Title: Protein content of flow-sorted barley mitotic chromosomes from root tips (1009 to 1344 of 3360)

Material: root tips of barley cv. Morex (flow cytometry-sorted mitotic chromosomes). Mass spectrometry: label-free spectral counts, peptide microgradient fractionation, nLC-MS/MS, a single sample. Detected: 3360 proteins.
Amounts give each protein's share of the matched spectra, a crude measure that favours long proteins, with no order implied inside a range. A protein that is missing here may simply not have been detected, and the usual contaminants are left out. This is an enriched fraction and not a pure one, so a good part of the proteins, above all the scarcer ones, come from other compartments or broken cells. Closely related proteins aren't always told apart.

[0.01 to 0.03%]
gene or accession,protein
A0A287E139,Succinate dehydrogenase [ubiquinone] flavoprotein subunit mitochondrial
A0A287E4C0,Aspartate aminotransferase
A0A287E4C9,Aspartate aminotransferase
A0A287E4D8,Aspartate aminotransferase
A0A287E9D1,Uncharacterized protein
A0A287EQC9,Uncharacterized protein
A0A287EQD6,Uncharacterized protein
A0A287EQD8,Uncharacterized protein
A0A287EVF1,AA_TRNA_LIGASE_II domain-containing protein
A0A287EVF6,AA_TRNA_LIGASE_II domain-containing protein
A0A287EWS7,Uncharacterized protein
A0A287F0N1,Uncharacterized protein
A0A287F0Q7,Uncharacterized protein
A0A287F7L6,Uncharacterized protein
A0A287FDW4,Malic enzyme
A0A287FDY1,Malic enzyme
A0A287FJV4,Uncharacterized protein
A0A287FJV7,Uncharacterized protein
A0A287FJW4,Uncharacterized protein
A0A287FJW7,Uncharacterized protein
A0A287FJX8,Uncharacterized protein
A0A287FJY8,Uncharacterized protein
A0A287FJZ8,Uncharacterized protein
A0A287FPY6,Serine hydroxymethyltransferase
A0A287FVE5,Pyruvate phosphate dikinase
A0A287FVE6,Pyruvate phosphate dikinase
A0A287FVF0,Pyruvate phosphate dikinase
A0A287FVF1,Pyruvate phosphate dikinase
A0A287FVF4,Pyruvate phosphate dikinase
A0A287FVF6,Pyruvate phosphate dikinase
A0A287FVF7,Pyruvate phosphate dikinase
A0A287FVF9,Pyruvate phosphate dikinase
A0A287FVG2,Pyruvate phosphate dikinase
A0A287FVH3,Pyruvate phosphate dikinase
A0A287G1S9,Structural maintenance of chromosomes protein
A0A287G1T0,Structural maintenance of chromosomes protein
A0A287G1T8,Structural maintenance of chromosomes protein
A0A287G1V5,Structural maintenance of chromosomes protein
A0A287G403,DNA helicase
A0A287G5M7,Uncharacterized protein
A0A287GA42,Phosphotransferase
A0A287GCS0,Signal recognition particle 54 kDa protein
A0A287GCS4,Signal recognition particle 54 kDa protein
A0A287GF09,Uncharacterized protein
A0A287GF82,Uncharacterized protein
A0A287GF84,Uncharacterized protein
A0A287GF99,Uncharacterized protein
A0A287GFA3,Uncharacterized protein
A0A287GHZ3,PALP domain-containing protein
A0A287GLR1,GB1/RHD3-type G domain-containing protein
A0A287GLR7,GB1/RHD3-type G domain-containing protein
A0A287GUV4,Cysteine synthase
A0A287GWZ8,Uncharacterized protein
A0A287GX22,Uncharacterized protein
A0A287GZ65,PCI domain-containing protein
A0A287H0D3,Uncharacterized protein
A0A287H0D6,Uncharacterized protein
A0A287H0E1,Uncharacterized protein
A0A287H0G4,Uncharacterized protein
A0A287H0H0,Uncharacterized protein
A0A287H0H5,Uncharacterized protein
A0A287H0J9,Uncharacterized protein
A0A287H0K7,Uncharacterized protein
A0A287H0L0,Uncharacterized protein
A0A287H3Z8,Tr-type G domain-containing protein
A0A287H480,Transket_pyr domain-containing protein
A0A287H5A3,UBA_e1_C domain-containing protein
A0A287H5A5,UBA_e1_C domain-containing protein
A0A287H5D2,UBA_e1_C domain-containing protein
A0A287H5Z2,Lon protease homolog mitochondrial
A0A287H6Q4,Uncharacterized protein
A0A287H7K0,Uncharacterized protein
A0A287H7K2,Uncharacterized protein
A0A287HAL5,Signal recognition particle 54 kDa protein
A0A287HHC4,PUA domain-containing protein
A0A287HI18,OBG-type G domain-containing protein
A0A287HI55,OBG-type G domain-containing protein
A0A287HI60,OBG-type G domain-containing protein
A0A287HID7,OBG-type G domain-containing protein
A0A287HZQ9,Malic enzyme
A0A287I007,Malic enzyme
A0A287I014,Malic enzyme
A0A287I018,NADH dehydrogenase [ubiquinone] flavoprotein 1 mitochondrial
A0A287I052,NADH dehydrogenase [ubiquinone] flavoprotein 1 mitochondrial
A0A287I0D5,NADH dehydrogenase [ubiquinone] flavoprotein 1 mitochondrial
A0A287I0E0,NADH dehydrogenase [ubiquinone] flavoprotein 1 mitochondrial
A0A287IC75,Transket_pyr domain-containing protein
A0A287ICA1,Transket_pyr domain-containing protein
A0A287IDI2,Cytochrome b-c1 complex subunit Rieske mitochondrial
A0A287IDK5,Cytochrome b-c1 complex subunit Rieske mitochondrial
A0A287IDP0,Cytochrome b-c1 complex subunit Rieske mitochondrial
A0A287IFP0,Ribosomal_L18_c domain-containing protein
A0A287IFP9,Ribosomal_L18_c domain-containing protein
A0A287IFQ4,Ribosomal_L18_c domain-containing protein
A0A287ILH7,Uncharacterized protein
A0A287ILZ1,Aldedh domain-containing protein
A0A287IM01,Aldedh domain-containing protein
A0A287JEI4,Uncharacterized protein
A0A287JER2,Uncharacterized protein
A0A287JER6,Uncharacterized protein
A0A287JEY2,Serine hydroxymethyltransferase
A0A287JL94,Superoxide dismutase
A0A287JPW5,Uncharacterized protein
A0A287JQ07,Uncharacterized protein
A0A287JQ65,Uncharacterized protein
A0A287JQ94,Uncharacterized protein
A0A287JQB4,Calreticulin
A0A287K7K7,Uncharacterized protein
A0A287KC96,Malic enzyme
A0A287KCA2,Malic enzyme
A0A287KCF4,Malic enzyme
A0A287KCJ5,Malic enzyme
A0A287KG61,Phospholipase D
A0A287KGB9,Phospholipase D
A0A287KHA5,Uncharacterized protein
A0A287KHA7,Uncharacterized protein
A0A287KSY9,Uncharacterized protein
A0A287KSZ0,Uncharacterized protein
A0A287KSZ4,Uncharacterized protein
A0A287KTB5,Uncharacterized protein
A0A287KTC5,Uncharacterized protein
A0A287KV00,PPR_long domain-containing protein
A0A287KYN3,DNA helicase
A0A287L005,Protein ROOT HAIR DEFECTIVE 3 homolog
A0A287L018,Protein ROOT HAIR DEFECTIVE 3 homolog
A0A287L0R8,ATP synthase subunit 4
A0A287L8C5,Uncharacterized protein
A0A287L8D4,Uncharacterized protein
A0A287L8D6,Uncharacterized protein
A0A287LG02,WD_REPEATS_REGION domain-containing protein
A0A287LNI8,Uncharacterized protein
A0A287LRY6,Usp domain-containing protein
A0A287LRZ0,Usp domain-containing protein
A0A287LS14,Usp domain-containing protein
A0A287LS17,Usp domain-containing protein
A0A287LU91,Uncharacterized protein
A0A287LU93,Uncharacterized protein
A0A287LU98,Uncharacterized protein
A0A287M417,Uncharacterized protein
A0A287M423,Uncharacterized protein
A0A287M426,Uncharacterized protein
A0A287MCL6,Uncharacterized protein
A0A287MCL9,Uncharacterized protein
A0A287MLV9,HP domain-containing protein
A0A287MLW7,Uncharacterized protein
A0A287MLZ9,OMPdecase domain-containing protein
A0A287MTZ1,Uncharacterized protein
A0A287N277,eRF1_1 domain-containing protein
A0A287NDH8,Uncharacterized protein
A0A287NDK7,Uncharacterized protein
A0A287NDX6,Uncharacterized protein
A0A287NDY9,Uncharacterized protein
A0A287NG65,Uncharacterized protein
A0A287NGM6,Uncharacterized protein
A0A287NSN7,W2 domain-containing protein
A0A287NSQ9,W2 domain-containing protein
A0A287NT27,W2 domain-containing protein
A0A287NTT5,Uncharacterized protein
A0A287NTU8,Uncharacterized protein
A0A287NUK0,Uncharacterized protein
A0A287NVB1,Eukaryotic translation initiation factor 3 subunit I
A0A287P093,eIF2B_5 domain-containing protein
A0A287P469,Aminotran_1_2 domain-containing protein
A0A287P473,Aminotran_1_2 domain-containing protein
A0A287P4F8,Aminotran_1_2 domain-containing protein
A0A287P4K2,AAA domain-containing protein
A0A287P512,UBA_e1_C domain-containing protein
A0A287P517,UBA_e1_C domain-containing protein
A0A287P557,UBA_e1_C domain-containing protein
A0A287P5E6,UBA_e1_C domain-containing protein
A0A287P697,UBA_e1_C domain-containing protein
A0A287P879,Uncharacterized protein
A0A287P9C9,Uncharacterized protein
A0A287PBH0,V-type proton ATPase subunit a
A0A287PBV3,V-type proton ATPase subunit a
A0A287PCJ8,V-type proton ATPase subunit a
A0A287PE35,Coatomer subunit gamma
A0A287PEH3,Coatomer subunit gamma
A0A287PF76,Coatomer subunit gamma
A0A287PQS8,Proteasome subunit alpha type
A0A287PXJ6,Uncharacterized protein
A0A287Q0B2,Uncharacterized protein
A0A287Q0J9,Uncharacterized protein
A0A287Q166,Uncharacterized protein
A0A287Q7C1,RRM domain-containing protein
A0A287Q7C7,RRM domain-containing protein
A0A287R691,Polyadenylate-binding protein
A0A287R6B4,Polyadenylate-binding protein
A0A287R7I2,Uncharacterized protein
A0A287R7K4,Uncharacterized protein
A0A287R7U7,Uncharacterized protein
A0A287R801,Uncharacterized protein
A0A287R811,Uncharacterized protein
A0A287R930,Uncharacterized protein
A0A287R987,Uncharacterized protein
A0A287R9A6,Uncharacterized protein
A0A287R9B1,Uncharacterized protein
A0A287R9B6,Uncharacterized protein
A0A287R9I5,Uncharacterized protein
A0A287R9I9,Uncharacterized protein
A0A287RGR7,Aldedh domain-containing protein
A0A287RGY4,Aldedh domain-containing protein
A0A287RH61,Aldedh domain-containing protein
A0A287RK86,Uncharacterized protein
A0A287RL17,Uncharacterized protein
A0A287RP18,Glucose-6-phosphate isomerase
A0A287RP57,Glucose-6-phosphate isomerase
A0A287RPB1,Glucose-6-phosphate isomerase
A0A287RSK6,Epimerase domain-containing protein
A0A287RSS8,Epimerase domain-containing protein
A0A287RSV2,Uncharacterized protein
A0A287RSY1,Epimerase domain-containing protein
A0A287S6Q1,Transmembrane 9 superfamily member
A0A287S6Y6,Transmembrane 9 superfamily member
A0A287SM00,Lysine--tRNA ligase
A0A287SM95,Lysine--tRNA ligase
A0A287SMF7,Uncharacterized protein
A0A287SRK3,Uncharacterized protein
A0A287SRM1,Uncharacterized protein
A0A287SS27,ADF-H domain-containing protein
A0A287SUV6,Uncharacterized protein
A0A287T290,Importin N-terminal domain-containing protein
A0A287T2A1,Importin N-terminal domain-containing protein
A0A287T2G4,Importin N-terminal domain-containing protein
A0A287T608,Aspartate aminotransferase
A0A287T6A7,Aspartate aminotransferase
A0A287T6T1,Uncharacterized protein
A0A287T6Z1,Uncharacterized protein
A0A287TEA2,Eukaryotic translation initiation factor 3 subunit F
A0A287TY05,AAA domain-containing protein
A0A287UAZ3,Phenylalanine ammonia-lyase
A0A287UF91,Peptidase_S8 domain-containing protein
A0A287UFC3,TPPII domain-containing protein
A0A287UGR8,RmlD_sub_bind domain-containing protein
A0A287UKE4,Uncharacterized protein
A0A287UM11,Uncharacterized protein
A0A287UM21,Uncharacterized protein
A0A287UM58,Uncharacterized protein
A0A287US61,Pyruvate dehydrogenase E1 component subunit alpha
A0A287UY47,Uncharacterized protein
A0A287V2G5,Aldedh domain-containing protein
A0A287V2I9,AAA domain-containing protein
A0A287V4V8,Uncharacterized protein
A0A287V521,Uncharacterized protein
A0A287V9J1,Uncharacterized protein
A0A287V9N5,Uncharacterized protein
A0A287VMX4,Uncharacterized protein
A0A287VMY8,Uncharacterized protein
A0A287VND0,Uncharacterized protein
A0A287VV58,Ribosomal_S10 domain-containing protein
A0A287VZ80,PKS_KS domain-containing protein
A0A287VZ99,PKS_KS domain-containing protein
A0A287VZT5,3-oxoacyl-[acyl-carrier-protein] synthase
A0A287WDC4,Formate dehydrogenase mitochondrial
A0A287WDL0,Uncharacterized protein
A0A287WI11,Uncharacterized protein
A0A287WK02,Pyruvate dehydrogenase E1 component subunit beta
A0A287WKD0,Pyruvate dehydrogenase E1 component subunit beta
A0A287WKD5,Pyruvate dehydrogenase E1 component subunit beta
A0A287WKE0,Pyruvate dehydrogenase E1 component subunit beta
A0A287WMU3,Cytochrome c domain-containing protein
A0A287WMU6,Cytochrome c domain-containing protein
A0A287WMV2,Cytochrome c domain-containing protein
A0A287WMV8,Cytochrome c domain-containing protein
A0A287WTF4,Uncharacterized protein
A0A287X380,Uncharacterized protein
A0A287X7A5,Transmembrane 9 superfamily member
A0A287X931,Uncharacterized protein
A0A287XFZ2,
A0A287XG39,
A0A287XG64,
A0A287XG73,
A0A287XG78,
A0A287XG99,
A0A287Y1H8,Catalase
A0A287Y1L8,Catalase
A0A287Y1R0,Catalase
A0A287Y1W9,Catalase
atp4,ATP synthase subunit 4
EFTS,Elongation factor Ts mitochondrial
F2CUI5,Predicted protein
F2CV33,Predicted protein
F2CW75,Predicted protein
F2D861,Predicted protein
F2DHC4,Predicted protein
F2DQW5,Cytochrome b-c1 complex subunit Rieske mitochondrial
F2E1Y8,Predicted protein
LOC123396008,Predicted protein
LOC123401124,RNA helicase
LOC123401394,Protein CROWDED NUCLEI 1
LOC123401735,Phenylalanine ammonia-lyase
LOC123401973,Eukaryotic translation initiation factor 3 subunit F
LOC123407279,Formate dehydrogenase mitochondrial
LOC123409985,Pyruvate dehydrogenase E1 component subunit beta
LOC123424800,Signal recognition particle 54 kDa protein
LOC123427049,26S proteasome regulatory subunit RPN7
LOC123427125,FACT complex subunit SSRP1
LOC123428018,RCC1-like domain-containing protein
LOC123429067,Predicted protein
LOC123431304,Peroxidase
LOC123431305,Peroxidase
LOC123441193,Importin N-terminal domain-containing protein
LOC123443052,Phospholipase D
LOC123443486,Predicted protein
LOC123443500,glutamate--tRNA ligase
LOC123443643,Predicted protein
LOC123444010,Predicted protein
LOC123445020,Structural maintenance of chromosomes protein
LOC123445302,Predicted protein
LOC123445535,HP domain-containing protein
LOC123445735,Soluble inorganic pyrophosphatase
LOC123447345,Predicted protein
LOC123447885,alcohol dehydrogenase
LOC123447973,non-specific serine/threonine protein kinase
LOC123448266,Predicted protein
LOC123448513,Predicted protein
LOC123448541,Eukaryotic translation initiation factor 3 subunit I
LOC123448713,Eukaryotic translation initiation factor 2 subunit beta
LOC123448864,Predicted protein
LOC123449002,"UDP-glucose 4,6-dehydratase"
LOC123449611,Proteasome subunit alpha type
LOC123449952,Apyrase
LOC123453039,Predicted protein
M0UPJ0,Cytochrome b-c1 complex subunit Rieske mitochondrial
M0V0J0,Aspartate aminotransferase
M0V589,Epimerase domain-containing protein
M0V694,Uncharacterized protein
M0V9E6,Uncharacterized protein
M0VLU4,PPR_long domain-containing protein
M0WA37,Uncharacterized protein
M0X0G8,Glycosyltransferase
M0XJR1,Protein ROOT HAIR DEFECTIVE 3 homolog
M0Y8M7,PABS domain-containing protein
M0YGY9,Cysteine synthase
M0YS04,Uncharacterized protein
M0Z8X2,Uncharacterized protein